Proteins co-purifying with tagged PCNA1 from Arabidopsis thaliana flower buds, compared with wild-type control pull-downs

PCNA is the ring-shaped sliding clamp that encircles DNA and tethers polymerases and repair enzymes during replication; Arabidopsis has two nearly identical copies, PCNA1 and PCNA2. Flower buds from plants expressing PCNA1 fused to the red fluorescent protein TagRFP under its own promoter were lightly cross-linked with formaldehyde, and the tagged protein was captured with RFP-Trap beads. Identical pull-downs from untransformed Col-0 buds, which lack the tag, serve as the control for proteins that stick to the beads.

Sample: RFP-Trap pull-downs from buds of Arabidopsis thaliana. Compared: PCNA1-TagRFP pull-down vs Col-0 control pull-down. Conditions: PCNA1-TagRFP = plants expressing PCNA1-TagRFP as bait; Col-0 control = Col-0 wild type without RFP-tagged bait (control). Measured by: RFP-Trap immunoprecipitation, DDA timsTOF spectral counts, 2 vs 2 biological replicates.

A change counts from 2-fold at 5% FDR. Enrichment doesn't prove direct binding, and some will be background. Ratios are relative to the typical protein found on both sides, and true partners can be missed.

Of 735 proteins tested, 4 were enriched.

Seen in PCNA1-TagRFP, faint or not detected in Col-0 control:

| Gene | Protein id | Protein name | Replicates detected |
| --- | --- | --- | --- |
| PCNA2 | Q9ZW35 | Proliferating cell nuclear antigen 2 | 2/2 |
| PCNA | Q9M7Q7 | Proliferating cellular nuclear antigen 1 | 2/2 |
| RFC2 | Q9CAM7 | Replication factor C subunit 2 | 2/2 |
| RFC5 | Q9CAQ8 | Replication factor C subunit 5 | 2/2 |

Besides the PCNA1 bait, PCNA2 is recovered only with the tagged protein, which fits the two isoforms forming mixed trimeric rings. The two other enriched proteins, RFC2 and RFC5, are subunits of replication factor C, the complex that opens and loads the PCNA clamp onto DNA. Very few proteins pass the enrichment threshold, so weaker or transient PCNA partners may be missed.